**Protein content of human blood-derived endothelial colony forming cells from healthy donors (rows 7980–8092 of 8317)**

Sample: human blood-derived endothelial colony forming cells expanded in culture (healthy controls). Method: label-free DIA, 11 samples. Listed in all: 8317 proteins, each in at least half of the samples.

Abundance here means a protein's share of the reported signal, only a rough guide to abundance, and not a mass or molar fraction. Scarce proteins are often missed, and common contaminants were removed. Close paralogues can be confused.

Rank,Gene name,Abundance (ppm)
7980,CDCA7L,1.7
7981,SEMA4D,1.7
7982,PCLAF,1.7
7983,MAP3K8,1.7
7984,BTBD19,1.7
7985,KCTD20,1.7
7986,EPHB1,1.7
7987,LMTK2,1.7
7988,TGIF1,1.7
7989,TNFAIP3,1.7
7990,CRACR2B,1.7
7991,SPICE1,1.7
7992,KCNAB1,1.7
7993,PCDH10,1.7
7994,KIF23,1.7
7995,HIVEP2,1.7
7996,DISC1,1.7
7997,TCIM,1.7
7998,CSGALNACT2,1.7
7999,ANLN,1.7
8000,TACC3,1.6
8001,ZRSR2P1/ZRSR2,1.6
8002,FBXL4,1.6
8003,VAT1L,1.6
8004,PLEKHH3,1.6
8005,JOSD1,1.6
8006,SINHCAF,1.6
8007,GDF3,1.6
8008,CXCL16,1.6
8009,ZC3H12A,1.6
8010,TLN2,1.6
8011,ZNF608,1.6
8012,ATP7B,1.6
8013,SPATA2,1.6
8014,NCOA2,1.6
8015,PTPN18,1.6
8016,GAB3,1.6
8017,KIFC3,1.6
8018,ZNF768,1.6
8019,MEX3B,1.6
8020,QSER1,1.6
8021,ZNF131,1.6
8022,TMEM147,1.6
8023,ARHGEF40,1.6
8024,TMEM186,1.6
8025,DLGAP5,1.6
8026,ELAVL2,1.6
8027,SOX13,1.6
8028,KLHDC2,1.6
8029,METTL25,1.6
8030,ACCS,1.6
8031,UBOX5,1.6
8032,ZFPM2,1.6
8033,FEZ1,1.6
8034,RNF19A,1.5
8035,SLC39A7,1.5
8036,ABI3BP,1.5
8037,CBX8,1.5
8038,AXIN1,1.5
8039,ZRSR2,1.5
8040,PPM1H,1.5
8041,NFE2L1,1.5
8042,VMAC,1.5
8043,FAM111A,1.5
8044,INKA1,1.5
8045,SCN3A,1.5
8046,USP46,1.5
8047,CPN1,1.5
8048,CCDC28B,1.5
8049,ADRB1,1.5
8050,ATAD2/ATAD2B,1.5
8051,ARFGEF3,1.5
8052,ATXN7L3,1.5
8053,ZBTB11,1.5
8054,AGGF1,1.5
8055,RNF135,1.5
8056,SGMS2,1.5
8057,CPEB4,1.5
8058,ATRIP,1.5
8059,C2CD3,1.5
8060,LACC1,1.4
8061,RNF216,1.4
8062,KLHL6,1.4
8063,ZFPM1,1.4
8064,DALRD3,1.4
8065,ADCK5,1.4
8066,RAD51C,1.4
8067,INO80D,1.4
8068,REST,1.4
8069,USP35,1.4
8070,FAM117B,1.4
8071,TRAPPC14,1.4
8072,CELSR1,1.4
8073,TNKS,1.4
8074,MAP3K1,1.4
8075,LYSMD1,1.4
8076,MEX3A,1.4
8077,C9orf72,1.4
8078,SPOP,1.4
8079,NACAD,1.4
8080,ZCCHC24,1.4
8081,ASPHD2,1.4
8082,RAB11FIP3,1.4
8083,MTO1,1.4
8084,FAM118A,1.4
8085,TMEM131L,1.4
8086,METTL21A,1.4
8087,CHAF1B,1.4
8088,LARP6,1.4
8089,R3HDM2,1.4
8090,BEND7,1.4
8091,KIF7,1.4
8092,MOB3B,1.4